# rba-1 – Probable histone-binding protein rba-1, Caenorhabditis elegans

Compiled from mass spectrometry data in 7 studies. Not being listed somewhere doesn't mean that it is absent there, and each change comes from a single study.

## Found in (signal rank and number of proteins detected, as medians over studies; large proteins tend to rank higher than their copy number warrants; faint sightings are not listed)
* whole body; #2400 of 5700 (2 studies, 900 to 4000)
* whole organism; #3400 of 5100 (3 studies, 1700 to 3400)
* whole animal; #3800 of 6000 (1 study)

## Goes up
* day 6 vs day 0, wild type — insoluble protein aggregates from Caenorhabditis elegans — 2.9-fold (n=3)
* ufd-3 mutant vs wild type — whole Caenorhabditis elegans worms — 1.7-fold (n=3)